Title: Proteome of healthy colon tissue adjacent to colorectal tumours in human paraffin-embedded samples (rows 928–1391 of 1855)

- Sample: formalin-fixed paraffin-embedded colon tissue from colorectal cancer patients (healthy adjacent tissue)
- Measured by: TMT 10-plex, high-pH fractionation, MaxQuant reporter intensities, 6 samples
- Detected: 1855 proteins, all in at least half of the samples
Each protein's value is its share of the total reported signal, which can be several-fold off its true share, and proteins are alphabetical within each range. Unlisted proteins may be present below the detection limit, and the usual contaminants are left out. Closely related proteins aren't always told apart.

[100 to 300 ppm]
Palmitoyl-protein thioesterase ABHD10, mitochondrial (ABHD10); Abl interactor 1 (ABI1); Active breakpoint cluster region-related protein (ABR); Aldo-keto reductase family 1 member B10 (AKR1B10/AKR1B15); Sodium/potassium-transporting ATPase subunit beta-2 (ATP1B2); Sarcoplasmic/endoplasmic reticulum calcium ATPase 2 (ATP2A2); V-type proton ATPase subunit B, brain isoform (ATP6V1B2); Serine hydrolase BPHL (BPHL); CaM kinase-like vesicle-associated protein (CAMKV); CCHC-type zinc finger nucleic acid binding protein (CNBP); Cytochrome b5 (CYB5A); Serine/threonine-protein kinase DCLK1 (DCLK1); ATP-dependent RNA helicase DDX3Y (DDX3Y/DDX3X).
D-glutamate cyclase, mitochondrial (DGLUCY); ATP-dependent RNA helicase A (DHX9); Eukaryotic translation initiation factor 3 subunit B (EIF3B); Eukaryotic translation initiation factor 3 subunit G (EIF3G); Glutamine amidotransferase-like class 1 domain-containing protein 3, mitochondrial (GATD3); Rab GDP dissociation inhibitor alpha (GDI1); Guanine nucleotide-binding protein G(i) subunit alpha-2 (GNAI2); Histone H2A type 3 (H2AC25/H2AC4); Trifunctional enzyme subunit beta, mitochondrial (HADHB); Heterogeneous nuclear ribonucleoprotein U-like protein 1 (HNRNPUL1); Immunoglobulin lambda variable 2-8 (IGLV2-8); Integrin beta-1 (ITGB1); Myeloperoxidase (MPO).
Nicotinate phosphoribosyltransferase (NAPRT); Normal mucosa of esophagus-specific gene 1 protein (NMES1); Protein-arginine deiminase type-2 (PADI2); Proteasome subunit beta type-3 (PSMB3); Tyrosine-protein phosphatase non-receptor type 23 (PTPN23); Ras-related protein Rap-1b (RAP1B/RAP1BL); Small ribosomal subunit protein eS26 (RPS26); Secernin-1 (SCRN1); Septin-11 (SEPTIN11); Septin-5 (SEPTIN5); Mitochondrial adenyl nucleotide antiporter SLC25A24 (SLC25A24); Serine/arginine-rich splicing factor 5 (SRSF5); Syntaxin-6 (STX6).
Syntaxin-7 (STX7); T-complex protein 1 subunit alpha (TCP1); Protein-glutamine gamma-glutamyltransferase 2 (TGM2); Thymosin beta-10 (TMSB10); Ubiquitin recognition factor in ER-associated degradation protein 1 (UFD1); UDP-glucose:glycoprotein glucosyltransferase 1 (UGGT1); 14-3-3 protein beta/alpha (YWHAB).

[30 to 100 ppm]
Alanine--tRNA ligase, cytoplasmic (AARS1); 4-aminobutyrate aminotransferase, mitochondrial (ABAT); sn-1-specific diacylglycerol lipase ABHD11 (ABHD11); ATP-citrate synthase (ACLY); Acyl-coenzyme A thioesterase 1 (ACOT1/ACOT2); Cytosolic acyl coenzyme A thioester hydrolase (ACOT7); Medium-chain acyl-CoA ligase ACSF2, mitochondrial (ACSF2); Actin, alpha cardiac muscle 1 (ACTC1/ACTA1); Aminoacylase-1 (ACY1); Beta-adducin (ADD2); Proteasomal ubiquitin receptor ADRM1 (ADRM1); Adenylosuccinate lyase (ADSL); Mitochondrial inner membrane m-AAA protease component AFG3L2 (AFG3L2); Glycogen debranching enzyme (AGL); Agrin (AGRN); Activator of 90 kDa heat shock protein ATPase homolog 1 (AHSA1); Adenylate kinase 4, mitochondrial (AK4); A-kinase anchor protein 12 (AKAP12); Aldo-keto reductase family 1 member C1 (AKR1C1/AKR1C2/AKR1C3); Amphiphysin (AMPH); Ankyrin-3 (ANK3); Annexin A13 (ANXA13); Annexin A3 (ANXA3); Annexin A7 (ANXA7); Amine oxidase [copper-containing] 3 (AOC3); AP-1 complex subunit gamma-1 (AP1G1).
AP-2 complex subunit alpha-2 (AP2A2); AP-3 complex subunit beta-2 (AP3B2); AP-3 complex subunit mu-2 (AP3M2); Aquaporin-4 (AQP4); Coatomer subunit delta (ARCN1); ADP-ribosylation factor 3 (ARF3/ARF1); Rho GTPase-activating protein 44 (ARHGAP44); Actin-related protein 2/3 complex subunit 1A (ARPC1A); Actin-related protein 2/3 complex subunit 1B (ARPC1B); Actin-related protein 2/3 complex subunit 2 (ARPC2); Actin-related protein 2/3 complex subunit 5 (ARPC5); Sodium/potassium-transporting ATPase subunit alpha-2 (ATP1A2); Sodium/potassium-transporting ATPase subunit beta-1 (ATP1B1); Plasma membrane calcium-transporting ATPase 3 (ATP2B3); Plasma membrane calcium-transporting ATPase 4 (ATP2B4); ATP synthase subunit epsilon-like protein, mitochondrial (ATP5F1EP2/ATP5F1E); ATP synthase F(0) complex subunit g, mitochondrial (ATP5MG); ATP synthase peripheral stalk subunit d, mitochondrial (ATP5PD); V-type proton ATPase subunit C 1 (ATP6V1C1); V-type proton ATPase subunit D (ATP6V1D); V-type proton ATPase subunit E 1 (ATP6V1E1); V-type proton ATPase subunit H (ATP6V1H); BAR/IMD domain-containing adapter protein 2 (BAIAP2); Biglycan (BGN); Biliverdin reductase A (BLVRA); Flavin reductase (NADPH) (BLVRB).
Protein bassoon (BSN); Cell adhesion molecule 2 (CADM2); Calcium-dependent secretion activator 1 (CADPS); Calmodulin-3 (CALM3/CALM2/CALM1); Calcium/calmodulin-dependent protein kinase type II subunit beta (CAMK2B); Calcium/calmodulin-dependent protein kinase type II subunit delta (CAMK2D); Adenylyl cyclase-associated protein 2 (CAP2); Calpain small subunit 1 (CAPNS1); Caprin-1 (CAPRIN1); PAT complex subunit CCDC47 (CCDC47); Monocyte differentiation antigen CD14 (CD14); ADP-ribosyl cyclase/cyclic ADP-ribose hydrolase 1 (CD38); Hsp90 co-chaperone Cdc37 (CDC37); Serine/threonine-protein kinase MRCK beta (CDC42BPB); Cell cycle exit and neuronal differentiation protein 1 (CEND1); Choline dehydrogenase, mitochondrial (CHDH); Charged multivesicular body protein 2a (CHMP2A); Charged multivesicular body protein 2b (CHMP2B); Charged multivesicular body protein 3 (CHMP3); Charged multivesicular body protein 6 (CHMP6); Chromatin target of PRMT1 protein (CHTOP); CLIP-associating protein 1 (CLASP1); Tetranectin (CLEC3B); Clathrin interactor 1 (CLINT1); CAP-Gly domain-containing linker protein 2 (CLIP2); Contactin-associated protein 1 (CNTNAP1).
Collagen alpha-1(XVIII) chain (COL18A1); Collagen alpha-2(IV) chain (COL4A2); Collagen alpha-1(VI) chain (COL6A1); Ubiquinone biosynthesis monooxygenase COQ6, mitochondrial (COQ6); Coronin-1B (CORO1B); Coronin-2B (CORO2B); Coactosin-like protein (COTL1); Cytochrome c oxidase subunit 6B1 (COX6B1); Carboxypeptidase N subunit 2 (CPN2); Copine-3 (CPNE3); Cyclic AMP-responsive element-binding protein 1 (CREB1); Quinone oxidoreductase (CRYZ); Cold shock domain-containing protein E1 (CSDE1); C-terminal-binding protein 1 (CTBP1); Catenin alpha-2 (CTNNA2); Catenin beta-1 (CTNNB1); Cytochrome b5 type B (CYB5B); NADH-cytochrome b5 reductase 3 (CYB5R3); Cytochrome c (CYCS); Cytoplasmic FMR1-interacting protein 1 (CYFIP1); Aspartate--tRNA ligase, cytoplasmic (DARS1); Dopamine beta-hydroxylase (DBH); Acyl-CoA-binding protein (DBI); Drebrin-like protein (DBNL); Dynactin subunit 3 (DCTN3); Putative hydrolase DDAH2 (DDAH2).
DDRGK domain-containing protein 1 (DDRGK1); Dihydrolipoyllysine-residue acetyltransferase component of pyruvate dehydrogenase complex, mitochondrial (DLAT); Disks large homolog 1 (DLG1); Disks large homolog 4 (DLG4); DnaJ homolog subfamily B member 1 (DNAJB1); Mitochondrial import inner membrane translocase subunit TIM14 (DNAJC19); Auxilin (DNAJC6); Dynamin-2 (DNM2); Dynamin-3 (DNM3); Inactive dipeptidyl peptidase 10 (DPP10); Dermatopontin (DPT); Dihydropyrimidinase-related protein 3 (DPYSL3); Dihydropyrimidinase-related protein 4 (DPYSL4); Desmoglein-2 (DSG2); Early endosome antigen 1 (EEA1); Elongation factor 1-alpha 2 (EEF1A2); Elongation factor 1-beta (EEF1B2); EH domain-containing protein 3 (EHD3); Eukaryotic translation initiation factor 2 subunit 1 (EIF2S1); Eukaryotic translation initiation factor 3 subunit C (EIF3C/EIF3CL); Eukaryotic translation initiation factor 3 subunit E (EIF3E); Eukaryotic translation initiation factor 3 subunit J (EIF3J); Eukaryotic translation initiation factor 4E (EIF4E); Eukaryotic translation initiation factor 4 gamma 2 (EIF4G2); Protein enabled homolog (ENAH); Glycerophosphocholine cholinephosphodiesterase ENPP6 (ENPP6).
Band 4.1-like protein 1 (EPB41L1); Band 4.1-like protein 2 (EPB41L2); Epoxide hydrolase 1 (EPHX1); Bifunctional glutamate/proline--tRNA ligase (EPRS1); Epidermal growth factor receptor substrate 15-like 1 (EPS15L1); Enhancer of rudimentary homolog (ERH); S-formylglutathione hydrolase (ESD); Electron transfer flavoprotein-ubiquinone oxidoreductase, mitochondrial (ETFDH); Junctional adhesion molecule A (F11R); Protein FAM3D (FAM3D); Phenylalanine--tRNA ligase beta subunit (FARSB); Fatty acid synthase (FASN); Farnesyl pyrophosphate synthase (FDPS); NADPH:adrenodoxin oxidoreductase, mitochondrial (FDXR); Fibroblast growth factor 12 (FGF12); Mitochondrial fission 1 protein (FIS1); Peptidyl-prolyl cis-trans isomerase FKBP5 (FKBP5); Filamin-C (FLNC); Flotillin-1 (FLOT1); Ferritin heavy chain (FTH1); Gamma-aminobutyric acid receptor subunit alpha-1 (GABRA1); Growth arrest-specific protein 7 (GAS7); Guanine deaminase (GDA); Glutamine--fructose-6-phosphate aminotransferase [isomerizing] 1 (GFPT1); Golgi apparatus protein 1 (GLG1); Glyoxalase domain-containing protein 4 (GLOD4).
Glutaredoxin-3 (GLRX3); Glutamine synthetase (GLUL); Guanine nucleotide-binding protein subunit alpha-13 (GNA13); Guanine nucleotide-binding protein G(q) subunit alpha (GNAQ); Guanine nucleotide-binding protein G(s) subunit alpha isoforms XLas (GNAS); Guanine nucleotide-binding protein G(I)/G(S)/G(O) subunit gamma-12 (GNG12); Guanine nucleotide-binding protein-like 1 (GNL1); Glucosamine-6-phosphate deaminase 1 (GNPDA1); Golgi reassembly-stacking protein 2 (GORASP2); Glycerol-3-phosphate dehydrogenase, mitochondrial (GPD2); Glutathione peroxidase 1 (GPX1); Glyoxylate reductase/hydroxypyruvate reductase (GRHPR); Glutathione reductase, mitochondrial (GSR); Glutathione S-transferase Mu 3 (GSTM3); Histone H2B type 2-E (H2BC21/H2BC11); Very-long-chain (3R)-3-hydroxyacyl-CoA dehydratase 3 (HACD3); Hepatic and glial cell adhesion molecule (HEPACAM); Beta-hexosaminidase subunit alpha (HEXA); 3-hydroxyisobutyryl-CoA hydrolase, mitochondrial (HIBCH); Adenosine 5'-monophosphoramidase HINT1 (HINT1); Heme oxygenase 2 (HMOX2); Heterogeneous nuclear ribonucleoprotein A/B (HNRNPAB); Heat shock 70 kDa protein 12A (HSPA12A); Heat shock-related 70 kDa protein 2 (HSPA2); Heat shock 70 kDa protein 4L (HSPA4L); Heat shock protein 105 kDa (HSPH1).
E3 ubiquitin-protein ligase HUWE1 (HUWE1); Intercellular adhesion molecule 5 (ICAM5); Immunoglobulin heavy constant delta (IGHD); Immunoglobulin heavy constant gamma 4 (IGHG4); Inositol monophosphatase 1 (IMPA1); Inosine-5'-monophosphate dehydrogenase 2 (IMPDH2); Inverted formin-2 (INF2); IQ motif and SEC7 domain-containing protein 1 (IQSEC1); IST1 homolog (IST1); Isovaleryl-CoA dehydrogenase, mitochondrial (IVD); Far upstream element-binding protein 2 (KHSRP); Uncharacterized protein KIAA0513 (KIAA0513); Kinesin-like protein KIF3B (KIF3B/KIF3C); Kinesin heavy chain isoform 5C (KIF5C); Kinectin (KTN1); Neural cell adhesion molecule L1 (L1CAM); L-2-hydroxyglutarate dehydrogenase, mitochondrial (L2HGDH); Plastin-2 (LCP1); Mitochondrial proton/calcium exchanger protein (LETM1); Leucine-rich glioma-inactivated protein 1 (LGI1); Phospholysine phosphohistidine inorganic pyrophosphate phosphatase (LHPP); Lon protease homolog, mitochondrial (LONP1); Prolow-density lipoprotein receptor-related protein 1 (LRP1); Alpha-2-macroglobulin receptor-associated protein (LRPAP1); Leucine-rich repeat-containing protein 47 (LRRC47); Lymphocyte antigen 6H (LY6H).
Protein mago nashi homolog (MAGOH/MAGOHB); Amine oxidase [flavin-containing] B (MAOB); MAP7 domain-containing protein 1 (MAP7D1); Microtubule-associated protein RP/EB family member 2 (MAPRE2); Microtubule-associated protein RP/EB family member 3 (MAPRE3); Midkine (MDK); NADP-dependent malic enzyme, mitochondrial (ME3); Glutathione S-transferase 3, mitochondrial (MGST3); Malectin (MLEC); Large ribosomal subunit protein uL1m (MRPL1); Large ribosomal subunit protein uL15m (MRPL15); Large ribosomal subunit protein mL62 (MRPL58); C-1-tetrahydrofolate synthase, cytoplasmic (MTHFD1); Major vault protein (MVP); Myeloid-derived growth factor (MYDGF); Myosin-10 (MYH10); Myosin regulatory light polypeptide 9 (MYL9); Unconventional myosin-Ic (MYO1C); Unconventional myosin-Va (MYO5A); Nicotinamide phosphoribosyltransferase (NAMPT); Beta-soluble NSF attachment protein (NAPB); Neural cell adhesion molecule 2 (NCAM2); Neutral cholesterol ester hydrolase 1 (NCEH1); NADH dehydrogenase [ubiquinone] 1 alpha subcomplex subunit 9, mitochondrial (NDUFA9); NADH dehydrogenase [ubiquinone] 1 beta subcomplex subunit 10 (NDUFB10); NADH dehydrogenase [ubiquinone] 1 beta subcomplex subunit 4 (NDUFB4).
NADH dehydrogenase [ubiquinone] iron-sulfur protein 2, mitochondrial (NDUFS2); NADH dehydrogenase [ubiquinone] iron-sulfur protein 5 (NDUFS5); NADH dehydrogenase [ubiquinone] iron-sulfur protein 7, mitochondrial (NDUFS7); Neurofascin (NFASC); Protein NipSnap homolog 1 (NIPSNAP1); Protein NipSnap homolog 2 (NIPSNAP2); Nucleoside diphosphate kinase B (NME2/NME2P1); NAD(P) transhydrogenase, mitochondrial (NNT); BOS complex subunit NOMO3 (NOMO3/NOMO1/NOMO2); Neuronal cell adhesion molecule (NRCAM); Neurogranin (NRGN); Neurexin-1 (NRXN1); Neurotrimin (NTM); Nuclear migration protein nudC (NUDC); Nuclear mitotic apparatus protein 1 (NUMA1); Protein O-GlcNAcase (OGA); 2-oxoglutarate dehydrogenase complex component E1 (OGDH); Obg-like ATPase 1 (OLA1); Dynamin-like GTPase OPA1, mitochondrial (OPA1); Bifunctional phosphoribosylaminoimidazole carboxylase/phosphoribosylaminoimidazole succinocarboxamide synthetase (PAICS); Serine/threonine-protein kinase PAK 2 (PAK2); Paralemmin-1 (PALM); Mitochondrial import inner membrane translocase subunit TIM16 (PAM16); Phosphoenolpyruvate carboxykinase [GTP], mitochondrial (PCK2); Protein-L-isoaspartate(D-aspartate) O-methyltransferase (PCMT1); cGMP-dependent 3',5'-cyclic phosphodiesterase (PDE2A).
Pyruvate dehydrogenase E1 component subunit alpha, somatic form, mitochondrial (PDHA1); Chronophin (PDXP); ATP-dependent 6-phosphofructokinase, platelet type (PFKP); Phosphopentomutase (PGM2); Peptidyl-prolyl cis-trans isomerase NIMA-interacting 4 (PIN4); Phosphatidylinositol 4-phosphate 5-kinase type-1 gamma (PIP5K1C); PITH domain-containing protein 1 (PITHD1); Phosphatidylinositol transfer protein alpha isoform (PITPNA); Presequence protease, mitochondrial (PITRM1); Plakophilin-2 (PKP2); 1-phosphatidylinositol 4,5-bisphosphate phosphodiesterase beta-1 (PLCB1); 1-phosphatidylinositol 4,5-bisphosphate phosphodiesterase delta-1 (PLCD1); Perilipin-3 (PLIN3); Plastin-1 (PLS1); Plexin-A4 (PLXNA4); Protein POF1B (POF1B); Inorganic pyrophosphatase (PPA1); Peptidyl-prolyl cis-trans isomerase F, mitochondrial (PPIF/PPID/RANBP2); Protein phosphatase 1A (PPM1A); Protein phosphatase 1 regulatory subunit 12A (PPP1R12A); Serine/threonine-protein phosphatase 2A catalytic subunit alpha isoform (PPP2CA); Serine/threonine-protein phosphatase 2A 65 kDa regulatory subunit A alpha isoform (PPP2R1A); Serine/threonine-protein phosphatase 2A 56 kDa regulatory subunit delta isoform (PPP2R5D); Serine/threonine-protein phosphatase 5 (PPP5C); Palmitoyl-protein thioesterase 1 (PPT1); Polyglutamine-binding protein 1 (PQBP1).
Prolyl endopeptidase (PREP); Prolyl endopeptidase-like (PREPL); Protein kinase C epsilon type (PRKCE); DNA-dependent protein kinase catalytic subunit (PRKDC); Major prion protein (PRNP); Peripherin (PRPH); Peroxiredoxin-like 2A (PRXL2A); Phosphoserine aminotransferase (PSAT1); Proteasome subunit alpha type-5 (PSMA5); Proteasome subunit beta type-5 (PSMB5); 26S proteasome regulatory subunit 7 (PSMC2); 26S proteasome non-ATPase regulatory subunit 1 (PSMD1); 26S proteasome non-ATPase regulatory subunit 2 (PSMD2); 26S proteasome non-ATPase regulatory subunit 4 (PSMD4); 26S proteasome non-ATPase regulatory subunit 6 (PSMD6); Prostaglandin-H2 D-isomerase (PTGDS); Prostaglandin reductase 1 (PTGR1); Prothymosin alpha (PTMA); Receptor-type tyrosine-protein phosphatase zeta (PTPRZ1); Glycogen phosphorylase, muscle form (PYGM); Ras-related protein Rab-18 (RAB18); Ras-related protein Rab-1B (RAB1B); Ras-related protein Rab-21 (RAB21); Ras-related protein Rab-2A (RAB2A); Ras-related protein Rab-3A (RAB3A); Ras-related protein Rab-3D (RAB3D).
Ras-related protein Rab-5A (RAB5A); Rab-like protein 6 (RABL6); Ran-specific GTPase-activating protein (RANBP1); Histone-binding protein RBBP4 (RBBP4); RNA-binding protein 39 (RBM39); RNA-binding protein 8A (RBM8A); Retinol-binding protein 4 (RBP4); Reticulocalbin-1 (RCN1); Retinol dehydrogenase 11 (RDH11); Retinol dehydrogenase 13 (RDH13); Receptor expression-enhancing protein 5 (REEP5); Regulator of G-protein signaling 6 (RGS6); Ribonuclease 4 (RNASE4); Rho-associated protein kinase 2 (ROCK2); Large ribosomal subunit protein uL13 (RPL13A); Large ribosomal subunit protein eL38 (RPL38); Ribosomal protein S6 kinase alpha-3 (RPS6KA3/RPS6KA2); Ras-related protein R-Ras (RRAS); Reticulon-1 (RTN1); Reticulon-4 (RTN4); RuvB-like 1 (RUVBL1); Protein S100-A11 (S100A11); Protein S100-A8 (S100A8); Protein S100-A9 (S100A9); Protein S100-P (S100P); Protein SCAI (SCAI).
Secretory carrier-associated membrane protein 1 (SCAMP1); Vesicle-trafficking protein SEC22b (SEC22B); Protein transport protein Sec24C (SEC24C); Protein transport protein Sec31A (SEC31A); Protein transport protein Sec61 subunit beta (SEC61B); Selenoprotein H (SELENOH); Semenogelin-1 (SEMG1); Neuronal-specific septin-3 (SEPTIN3); Septin-4 (SEPTIN4); Septin-8 (SEPTIN8); Sideroflexin-1 (SFXN1); SH3-containing GRB2-like protein 3-interacting protein 1 (SGIP1); Endophilin-A3 (SH3GL3); Endophilin-B1 (SH3GLB1); SH3 and multiple ankyrin repeat domains protein 3 (SHANK3); NAD-dependent protein deacetylase sirtuin-2 (SIRT2); ADP/ATP translocase 3 (SLC25A6); Solute carrier family 2, facilitated glucose transporter member 3 (SLC2A3/SLC2A14); Amino acid transporter heavy chain SLC3A2 (SLC3A2); Electrogenic sodium bicarbonate cotransporter 1 (SLC4A4); Sodium-dependent proline transporter (SLC6A7); Clathrin coat assembly protein AP180 (SNAP91); U2 small nuclear ribonucleoprotein A' (SNRPA1); Alpha-1-syntrophin (SNTA1); Sorting nexin-6 (SNX6); Superoxide dismutase [Mn], mitochondrial (SOD2).
Spectrin beta chain, erythrocytic (SPTB); Sorcin (SRI); Signal recognition particle 19 kDa protein (SRP19); Signal recognition particle subunit SRP72 (SRP72); Signal recognition particle 9 kDa protein (SRP9); Signal recognition particle receptor subunit beta (SRPRB); Translocon-associated protein subunit alpha (SSR1); Hsc70-interacting protein (ST13/ST13P5/ST13P4); Alpha-N-acetylgalactosaminide alpha-2,6-sialyltransferase 1 (ST6GALNAC1); Syntaxin-1B (STX1B); Syntaxin-binding protein 6 (STXBP6); Synapsin-2 (SYN2); Synaptogyrin-2 (SYNGR2); Synaptojanin-1 (SYNJ1); Synaptopodin-2 (SYNPO2); Synaptophysin (SYP); Threonine--tRNA ligase 1, cytoplasmic (TARS1); Tubulin-folding cofactor B (TBCB); Treacle protein (TCOF1); Transferrin receptor protein 1 (TFRC); Talin-2 (TLN2); Transmembrane emp24 domain-containing protein 7 (TMED7); Transmembrane emp24 domain-containing protein 9 (TMED9); Lamina-associated polypeptide 2, isoform alpha (TMPO); 182 kDa tankyrase-1-binding protein (TNKS1BP1); Toll-interacting protein (TOLLIP).
Mitochondrial import receptor subunit TOM20 homolog (TOMM20); Tumor protein D54 (TPD52L2); Tropomyosin alpha-3 chain (TPM3); Tropomyosin alpha-4 chain (TPM4); Tripeptidyl-peptidase 1 (TPP1); Tubulin polymerization-promoting protein (TPPP); Nucleoprotein TPR (TPR); Tubulin beta-3 chain (TUBB3); Thioredoxin-like protein 1 (TXNL1); Splicing factor U2AF 65 kDa subunit (U2AF2); SUMO-activating enzyme subunit 2 (UBA2); Ubiquitin-like modifier-activating enzyme 6 (UBA6); Ubiquitin-associated protein 2-like (UBAP2L); Ubiquitin-conjugating enzyme E2 variant 1 (UBE2V1); E3 UFM1-protein ligase 1 (UFL1); UDP-glucuronosyltransferase 2B15 (UGT2B15/UGT2B17); Uridine 5'-monophosphate synthase (UMPS); Cytochrome b-c1 complex subunit 7 (UQCRB); Cytochrome b-c1 complex subunit 6, mitochondrial (UQCRH); General vesicular transport factor p115 (USO1); Vesicle-associated membrane protein-associated protein B/C (VAPB); Valine--tRNA ligase (VARS1); Vacuolar protein sorting-associated protein 29 (VPS29); Vacuolar protein sorting-associated protein 35 (VPS35); Vesicle transport through interaction with t-SNAREs homolog 1A (VTI1A); WD repeat-containing protein 7 (WDR7).
Xaa-Pro aminopeptidase 1 (XPNPEP1); 14-3-3 protein theta (YWHAQ).